Title: Cysteine-rich PDZ-binding protein (CRIPT), Homo sapiens

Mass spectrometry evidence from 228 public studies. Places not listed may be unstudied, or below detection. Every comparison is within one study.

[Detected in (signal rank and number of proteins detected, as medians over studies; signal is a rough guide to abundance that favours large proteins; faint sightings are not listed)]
  BLM cells  no. 2100 of 7700 (1 study)
  SK-MEL-2 cells  no. 2000 of 6600 (1 study)
  Merkel cell carcinoma xenograft tumor (Homo sapiens with Mus musculus)  no. 2600 of 11000 (1 study)
  neurons  no. 1900 of 5800 (1 study)
  double-positive cells  no. 1900 of 5800 (1 study)
  iPSC-derived dopaminergic neurons  no. 2500 of 8800 (1 study)
  SK-MEL-147 cells  no. 2400 of 8000 (1 study)
  neural progenitor cells  no. 2200 of 6500 (4 studies, 730 to 4300)
  ovarian tumor  no. 2600 of 8900 (1 study)
  OCI cells  no. 1500 of 2600 (1 study)
  BeWo b30 cells  no. 1900 of 4000 (1 study)
  SW620 cells  no. 2500 of 6800 (2 studies, 2300 to 2700)
  MD55A3 cells  no. 2700 of 7700 (1 study)
  T-REx-293 cells  no. 2900 of 8900 (1 study)
  neuroblastoma cells  no. 2000 of 3800 (1 study)
  QBI-293 cells  no. 2900 of 7000 (1 study)
  cancer cell lines  no. 3000 of 7300 (1 study)
  NCI-H23 cells  no. 2700 of 6100 (2 studies, 2100 to 3300)
  THP-1 cells  no. 3000 of 6600 (2 studies, 1900 to 4000)
  neural stem cells  no. 3400 of 8400 (2 studies, 2100 to 4700)
  LPS141 cells  no. 3100 of 6600 (1 study)
  NCI-H2030 cells  no. 3000 of 6200 (1 study)
  U2OS cells  no. 3300 of 7400 (7 studies, 2000 to 6600)
  mammary epithelial and breast cancer cell lines  no. 2500 of 4300 (1 study)
  HepG2 cells  no. 3500 of 8200 (8 studies, middle half 2500 to 5500)
  MM.1S cells  no. 3200 of 6900 (4 studies, 2900 to 5200)
  colon cancer cells  no. 3100 of 6100 (1 study)
  HAP1 cells  no. 3500 of 8100 (4 studies, 3200 to 4400)
  VL-17A cells  no. 3100 of 6100 (1 study)
  HEK293A cells  no. 2600 of 4400 (1 study)
  HT-1080 cells  no. 2800 of 5000 (1 study)
  A549-ACE2 cells (Homo sapiens with Severe acute respiratory syndrome coronavirus 2)  no. 3000 of 5700 (1 study)
  luminal progenitor cells  no. 3100 of 5800 (1 study)
  SH-SY5Y cells  no. 3700 of 8400 (7 studies, 3000 to 6700)
  A549 cells (Homo sapiens with Simian adenovirus Y25 with Severe acute respiratory syndrome coronavirus 2)  no. 3300 of 6400 (1 study)
  SW480 cells  no. 3800 of 8500 (3 studies, 1400 to 5200)
  glioblastoma cells  no. 3800 of 8700 (2 studies, 2500 to 5200)
  MFM223 and MDA-MB-231 cells  no. 3500 of 6900 (1 study)
  MDA-MB-468 cells  no. 4300 of 11000 (1 study)
  MOLT-4 cells  no. 3100 of 5600 (2 studies, 3000 to 3200)
  NCI-H660 cells  no. 4100 of 9500 (1 study)
  NCI-H1975 cells  no. 3800 of 7900 (1 study)
  giant cell tumor of bone cells  no. 3600 of 7000 (1 study)
  A549-ACE2 cells  no. 3200 of 5700 (1 study)
  Caco-2 cells (Homo sapiens with Severe acute respiratory syndrome coronavirus 2)  no. 3000 of 4900 (1 study)
  fibroblasts (Homo sapiens with Human betaherpesvirus 5)  no. 3500 of 6900 (1 study)
  Flp-In 293 cells  no. 3700 of 7700 (1 study)
  HEK293T cells  no. 3700 of 7200 (9 studies, middle half 3000 to 3900)
  A375 cells  no. 3700 of 7400 (6 studies, 760 to 4700)
  mobilized peripheral blood CD34+ cells  no. 4000 of 8300 (1 study)
  low-grade serous ovarian carcinoma cell lines  no. 3300 of 5500 (1 study)
  Ramos cells  no. 3300 of 5500 (2 studies, 1900 to 4700)
  fibroblasts  no. 3800 of 7200 (2 studies, 3700 to 3900)
  DAOY cells  no. 3400 of 5900 (2 studies, 2600 to 4300)
  AC16 cells (Homo sapiens with Severe acute respiratory syndrome coronavirus 2)  no. 3000 of 4400 (1 study)
  Huh7 cells (Homo sapiens with Severe acute respiratory syndrome coronavirus 2)  no. 2900 of 4200 (1 study)
  CD4+ T cells  no. 3900 of 7700 (2 studies, 2700 to 5200)
  A549-ACE2 cells (Homo sapiens with Severe acute respiratory syndrome-related coronavirus)  no. 3400 of 5700 (1 study)
  K562 cells  no. 3800 of 6900 (9 studies, middle half 3300 to 4300)
  1321N1 cells  no. 4800 of 11000 (1 study)
  AGS cells  no. 3700 of 6500 (2 studies, 3300 to 4100)
  osteosarcoma cells  no. 3900 of 7100 (1 study)
  brain endothelial cells  no. 4300 of 8500 (1 study)
  Panc 10.05 cells  no. 3400 of 5500 (1 study)
  MDA-MB-231 cells  no. 3900 of 7000 (6 studies, 1100 to 6000)
  HT-29 cells  no. 4500 of 9100 (3 studies, 3400 to 4600)
  SK-MEL-239 cells  no. 3200 of 4700 (1 study)
  leukemic stem/progenitor cells  no. 4200 of 7800 (1 study)
  glioma stem cells  no. 4100 of 7000 (1 study)
  melanoma cells  no. 4200 of 7400 (1 study)
  HPAC cells  no. 3800 of 6100 (1 study)
  SK-MEL-28 cells  no. 5100 of 11000 (1 study)
  LNCaP cells  no. 4300 of 7700 (2 studies, 3500 to 5200)
  PANC-1 cells  no. 4400 of 7800 (3 studies, 4200 to 6000)
  MEG-01 cells  no. 4200 of 7400 (1 study)
  PC-3 cells  no. 4300 of 7600 (3 studies, 4200 to 4500)
  prostate cancer cells  no. 4900 of 9600 (1 study)
  SW1463 cells  no. 4600 of 8600 (1 study)
  THP-1 macrophages  no. 4200 of 7100 (1 study)
  lymphoma cell lines  no. 4800 of 9100 (1 study)
  SK-N-BE(2) cells  no. 4100 of 6600 (2 studies, 3900 to 4400)
  lung adenocarcinoma cells  no. 4300 of 7100 (2 studies, 2600 to 6000)
  medulloblastoma tumor  no. 4600 of 8300 (1 study)
  SK-N-BE(2) cells (Homo sapiens with Human alphaherpesvirus 3)  no. 3800 of 5600 (1 study)
  HEK293 cells  no. 4300 of 7200 (20 studies, middle half 3100 to 4700)
  HUVEC  no. 4700 of 8500 (1 study)
  DLD-1 cells  no. 5000 of 9300 (2 studies, 4300 to 5600)
  HEL cells  no. 3800 of 5500 (1 study)
  K029A cells  no. 4100 of 6300 (1 study)
  MIA PaCa-2 cells  no. 4300 of 6900 (4 studies, 3400 to 4600)
  MCF-7 cells  no. 4400 of 7300 (6 studies, 3100 to 5900)
  A549 cells  no. 4600 of 7900 (9 studies, middle half 3700 to 4800)
  A431 cells  no. 4600 of 8000 (2 studies, 4200 to 5000)
  MV4-11 cells  no. 4500 of 7400 (3 studies, 3900 to 5100)
  T-ALL cells  no. 4500 of 7500 (1 study)
  medulloblastoma  no. 4600 of 7700 (2 studies)
  aortic endothelial cells  no. 4900 of 8600 (1 study)
  cervical squamous cell carcinoma cells  no. 4300 of 6300 (1 study)
  mesenchymal stem cells  no. 4600 of 7500 (1 study)
  embryonic stem cells  no. 5200 of 9300 (2 studies, 5100 to 5200)
  KM12 cells  no. 4400 of 6700 (1 study)
  kidney endothelial cells  no. 5000 of 8500 (1 study)
  HCT116 cells  no. 4900 of 8300 (7 studies, 3400 to 7000)
  T24 cells  no. 4800 of 7700 (2 studies, 3900 to 5700)
  AsPC-1 cells  no. 4400 of 6700 (1 study)
  lung endothelial cells  no. 5000 of 8500 (1 study)
  induced pluripotent stem cells  no. 4800 of 7800 (5 studies, 3100 to 5300)
  SUM159PT cells  no. 4400 of 6400 (1 study)
  embryoid bodies  no. 5200 of 9000 (1 study)
  BT-474 cells  no. 5000 of 8000 (2 studies, 3600 to 6400)
  bone marrow mesenchymal stem cells  no. 4700 of 7100 (1 study)
  A549-hACE2 cells  no. 4600 of 6700 (1 study)
  endothelial colony forming cells  no. 5100 of 8300 (1 study)
  CD34+ hematopoietic stem/progenitor cells  no. 4700 of 7000 (1 study)
  Huh7 cells  no. 5400 of 9000 (4 studies, 3200 to 7200)
  iPSC-derived neural cells  no. 5200 of 8300 (1 study)
  RC-K8 cells  no. 5000 of 7800 (1 study)
  liver endothelial cells  no. 5200 of 8400 (1 study)
  LS180 cells  no. 6000 of 11000 (1 study)
  microglia  no. 4900 of 7200 (1 study)
  THP-1 macrophages (Homo sapiens with Vaccinia virus)  no. 4900 of 7200 (1 study)
  Jurkat cells  no. 5100 of 7500 (5 studies, 4000 to 5800)
  blood outgrowth endothelial cells  no. 5400 of 8300 (1 study)
  cardiac endothelial cells  no. 5400 of 8400 (1 study)
  foreskin fibroblasts  no. 5700 of 9000 (1 study)
  HEK293 Flp-In cells  no. 5700 of 8400 (1 study)
  PSN1 cells  no. 6000 of 8900 (1 study)
  KCNR cells  no. 5900 of 8700 (1 study)
  cultured cancer cells  no. 5800 of 8300 (1 study)
  iPSC-derived cardiomyocytes  no. 6700 of 11000 (1 study)
  MAST109 cells  no. 5900 of 8700 (1 study)
  D283 Med cells  no. 6400 of 9600 (1 study)

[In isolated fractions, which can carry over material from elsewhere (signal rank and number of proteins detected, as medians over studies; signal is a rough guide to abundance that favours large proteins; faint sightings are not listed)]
  MDA-MB-231 cells, perchloric acid-soluble fraction  no. 140 of 540 (1 study)

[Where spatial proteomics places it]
  nucleus (UniProt gives cytoplasm and synapse)  NCI-H1568 cells, U2OS cells
  ribosome  iNeurons

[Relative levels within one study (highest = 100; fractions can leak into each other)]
  haematopoietic and lymphoid cancer cell lines 100, skin cancer cell lines 70, pancreas cancer cell lines 64, prostate cancer cell lines 63, down to biliary tract cancer cell lines 24
  MCF7 cells 100, HCC1569 cells 97, HCC70 cells 82, LCC2 cells 80, down to BT-549 cells 48
  SUM149PT cells 100, HCC1143 cells 99, MCF7 cells 84, CAL-51 cells 74, down to HCC1419 cells 42
  G-361 cells 100, SH-4 cells 78, SK-MEL-3 cells 76, SK-MEL-1 cells 44, down to A375 cells 33
  SNU-182 cells 100, HepG2 cells 83, PH5CH hepatocytes 68, HLF cells 63, down to SNU-387 cells 26
  BLM cells 100, SK-MEL-147 cells 81, SK-MEL-2 cells 75, LPS141 cells 57, down to Jurkat cells 15
  SNU-182 cells 100, HepG2 cells 83, PH5CH cells 68, Huh-6 cells 63, down to SNU-387 cells 26

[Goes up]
  gemcitabine (20 nM, 24 h) vs untreated, in human A375 melanoma cells: 2× (n=3)
  orthochromatic stage vs polychromatophilic stage, in FACS-sorted erythroid cells from in vitro differentiation of human CD34+ hematopoietic stem and progenitor cells: 1.6× (n=4)
  invasive carcinoma vs FOXJ1-negative epithelium, in laser-microdissected epithelial cells from human fallopian tube lesions and high-grade serous carcinoma: 1.9× (n=6)
  DMAG-17 (3 days) vs untreated, in proliferative early-passage human IMR90 lung fibroblasts: 1.6× (n=3)
  day 8 vs day 0 of neuronal differentiation, in H9 human embryonic stem cells differentiating into induced neurons by NGN2 induction: 2× (n=2)
  day 10 vs day 0 of neuronal differentiation, in H9 human embryonic stem cells differentiating into induced neurons by NGN2 induction: 3.2× (n=2)
  iPSC 201B7 vs parental dermal fibroblasts, in human induced pluripotent stem cells 201B7 vs human dermal fibroblasts HDF1388 in culture: 2.3× (n=3)

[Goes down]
  22Rv1 prostate cancer cells vs benign RWPE-1 cells, both in MEM, in human 22Rv1 prostate cancer cells vs human RWPE-1 benign prostate epithelial cells: 1.7× (n=3)
  vemurafenib (24 h) vs untreated, in human A375 melanoma cells: 1.9× (n=3)
  A. baumannii outer membrane vesicles (100 μg/ml, 3 h) vs PBS, in human A549 lung epithelial cells: 1.6× (n=5)
  influenza A virus infection (18 h) vs mock, in human A549 cells: 1.5× (n=3)
  TNFa-mix vs untreated, in human Caco-2 cells: quantified only in untreated (n=6)
  alpha variant SARS-CoV-2 (3 days) vs not infected, in human Calu-3 lung adenocarcinoma cells: 1.3× (n=3)
  alpha variant SARS-CoV-2 (7 days) vs not infected, in human Calu-3 lung adenocarcinoma cells: 1.8× (n=3)
  PCM554 vs control, in human colon cancer epithelial cells in culture: 1.6× (n=3)
  embryoid body differentiation vs undifferentiated stem cells, in embryoid bodies differentiated from human HS980 embryonic stem cells vs human HS980 embryonic stem cells: 1.3× (n=3)
  BI03058451 (1 µM, 24 h) vs DMSO, in human HEK293 cells: 1.8× (n=3)
  cycloheximide (100 µg/ml, 24 h) vs DMSO, in human HEK293 cells: 1.7× (n=3)
  CC-885 (1 µM, 24 h) vs DMSO, in human HEK293 cells: 1.8× (n=3)
  DMAC1 knockout vs wild type, in human HEK293T cells: quantified only in wild type (n=3)
  NDUFAF4 knockout vs wild type, in human HEK293T cells: 2× (n=3)
  NDUFB3 knockout vs wild type, in human HEK293T cells: 1.6× (n=3)
  ATP5PD knockout vs wild type, in human HEK293T cells: 1.9× (n=3)
  10-fold excess cysteine vs complete medium (24 h), in human HEK293T cells: 2.6× (n=4)
  vaccinia virus 18 h vs 18 h mock, in human HFFF-TERT fibroblasts: 1.6× (n=3)
  Torin2 (24 h) vs DMSO, in human HMC3 microglial cells: 1.6× (n=3)
  PHD2 and GSTP1 double knockout vs control, in human HT29 colorectal cancer cells: 1.5× (n=3)
  serum starvation (0.01% FBS, 1 day) vs complete medium, in proliferative early-passage human IMR90 lung fibroblasts: 1.8× (n=3)
  replicative senescence vs proliferative, in human IMR90 lung fibroblasts: 1.5× (n=4)
  induced hepatocytes vs iPSCs, both control, in induced hepatocytes differentiated from human iPSCs in culture vs human induced pluripotent stem cells: 2.2× (n=5)
  day 1 vs day 0 of neuronal differentiation, in H9 human embryonic stem cells differentiating into induced neurons by NGN2 induction: 3.3× (n=2)
  day 2 vs day 0 of neuronal differentiation, in H9 human embryonic stem cells differentiating into induced neurons by NGN2 induction: 2.4× (n=2)
  day 4 vs day 0 of neuronal differentiation, in H9 human embryonic stem cells differentiating into induced neurons by NGN2 induction: 2.5× (n=2)
  day 6 vs day 0 of neuronal differentiation, in H9 human embryonic stem cells differentiating into induced neurons by NGN2 induction: 2.8× (n=2)
  day 14 of neuronal induction vs undifferentiated iPSCs, in human iPSC-derived cells carrying doxycycline-inducible NGN2, cultured feeder-free: 2.4× (n=3)
  day 17 of differentiation vs day 0, in human induced pluripotent stem cells differentiated into keratinocytes in culture: 1.8× (n=5)
  H1N1 (MOI 5, 48 h) vs mock infection, in human iPSC-derived (KOLF2.1J) neurons differentiated for 21 days: 1.9× (n=3)
  HSV-1 (MOI 0.1, 5 days) vs mock infection, in human iPSC-derived (KOLF2.1J) neurons differentiated for 21 days: 5.5× (n=3)
  HSV-1 (MOI 1, 5 days) vs mock infection, in human iPSC-derived (KOLF2.1J) neurons differentiated for 21 days: quantified only in mock 5 d (n=3)
  imatinib-resistant ImR vs parental K562, both drug-free, in human K562 chronic myeloid leukemia cells and their imatinib-resistant derivative ImR: 1.4× (n=4)
  10-fold excess cysteine vs complete medium (24 h), in human K562 cells: 2.1× (n=4)
  compound T (48 h) vs DMSO, in human LNCaP cells: quantified only in LNCaP DMSO (n=3)
  day 15 of differentiation vs day 0, wild type, in human LUHMES cells differentiated towards neurons in culture: 2.2× (n=3)
  A-83-01 vs no inhibitor, both with TGFb, in human LX2 hepatic stellate cells: 1.5× (n=3)
  tamoxifen-resistant (TAMR) vs parental, both serum-starved and unstimulated, in human MCF7 breast cancer cells: 1.8× (n=3)
  palbociclib (7 days) vs DMSO, in serum-containing medium, in human MDA-MB-231 breast cancer cells: 2.7× (n=2)
  palbociclib (7 days) vs DMSO, serum-free medium for the last 24 h, in human MDA-MB-231 breast cancer cells: 2.3× (n=3)
  TR-57 (150 nM, 48 h) vs DMSO vehicle, in human MDA-MB-231 triple-negative breast cancer cells: 1.9× (n=11)
  dexamethasone plus spironolactone 10 µM vs solvent control, in human MM1.S multiple myeloma cells: 1.7× (n=4)
  E14 (1 µM, 18 h) vs DMSO, in human MM.1S multiple myeloma cells: 1.6× (n=4)
  100 nM crenolanib vs DMSO control, in human MOLM-14 acute myeloid leukemia cells: 2.4× (n=3)
  crenolanib plus HPI-1 combination vs DMSO control, in human MOLM-14 acute myeloid leukemia cells: 1.6× (n=3)
  compound T (48 h) vs DMSO, in human NCI-H660 cells: 3.2× (n=3)
  DOT1L inhibitor plus EZH2 inhibitor vs DMSO, in human OCI-Ly18 diffuse large B cell lymphoma cells: 1.6× (n=4)
  wheldone (1 µM, 24 h) vs DMSO, in human OV231 ovarian cancer cells: 1.8× (n=3)
  PRLX-93936 (500 nM, 10 h) vs DMSO, in human PANC-1 pancreatic cancer cells: 3.8× (n=3)
  PC3 prostate cancer cells vs benign RWPE-1 cells, both in MEM, in human PC3 prostate cancer cells vs human RWPE-1 benign prostate epithelial cells: 1.7× (n=3)
  compound T (48 h) vs DMSO, in human PC3 cells: 3.1× (n=3)
  doxycycline-induced EWSR1-FLI1 knockdown vs untreated, in human RD-ES Ewing sarcoma cells with doxycycline-inducible EWSR1-FLI1 shRNA: 1.7× (n=3)
  day 3 vs day 0 of neuronal induction, 2D culture, in human ReNcell neural stem cells differentiated into neurons: 1.9× (n=2)
  day 8 vs day 0 of neuronal induction, 2D culture, in human ReNcell neural stem cells differentiated into neurons: 1.9× (n=2)
  day 18 vs day 0 of neuronal induction, 2D culture, in human ReNcell neural stem cells differentiated into neurons: 2.9× (n=2)
  day 3 vs day 0 of neuronal induction, 3D culture, in human ReNcell neural stem cells differentiated into neurons: 1.6× (n=2); this study has 2 more such comparisons
  palbociclib alone (enlarged) vs palbociclib plus Torin1 for 6 days, in human RPE1 cells arrested in G1 with palbociclib: 2× (n=3)
  enlarged cells vs contact-inhibited cells, both in palbociclib for 6 days, in human RPE1 cells arrested in G1 with palbociclib: 1.9× (n=3)
  KSFM vs MEM culture medium in RWPE-1 cells, in human RWPE-1 benign prostate epithelial cells: 1.6× (n=3)
  retinoic acid in 10% FBS for 6 days vs undifferentiated, in human SH-SY5Y neuroblastoma cells: 1.6× (n=3)
  retinoic acid then retinoic acid plus TPA in 10% FBS for 6 days vs undifferentiated, in human SH-SY5Y neuroblastoma cells: 1.8× (n=3)
  differentiation for 10 days vs undifferentiated, wild type, in human SH-SY5Y neuroblastoma cells: 1.8× (n=3)
  hypoxia vs normoxia, both at pH 6.4, in human SW1222 colorectal cancer cells: 3.2× (n=3)
  acidic pH 6.4 vs pH 7.4, both in hypoxia, in human SW1222 colorectal cancer cells: 2.6× (n=3)
  MVA infection (12 h) vs mock-infected (12 h), in PMA-differentiated human THP-1 macrophages: 1.8× (n=2)
  MVA infection with cytosine arabinoside (12 h) vs mock-infected (12 h), in PMA-differentiated human THP-1 macrophages: 1.7× (n=2)
  heat-inactivated MVA (12 h) vs mock-infected (12 h), in PMA-differentiated human THP-1 macrophages: 1.4× (n=2)
  temozolomide for 6 days vs untreated, in human U251 glioblastoma cells under continuous temozolomide treatment: 2.1× (n=5)

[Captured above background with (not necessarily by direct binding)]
  HBc-HA pull-down vs empty vector control pull-down, in anti-HA pull-downs from human HepG2-NTCP cells transfected with empty vector or HA-tagged hepatitis B virus core protein: quantified only in HBc-HA (n=3)

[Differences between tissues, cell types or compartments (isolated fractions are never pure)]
  nucleus vs cytosol, in human neural stem cells: 1.7× higher (n=4)

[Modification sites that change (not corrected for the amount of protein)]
  S64 phosphorylation (Q9P021): cisplatin for 24 h vs untreated, V5-CT45 cells, in human OVCAR5 ovarian cancer cells: 2.2× lower (n=4)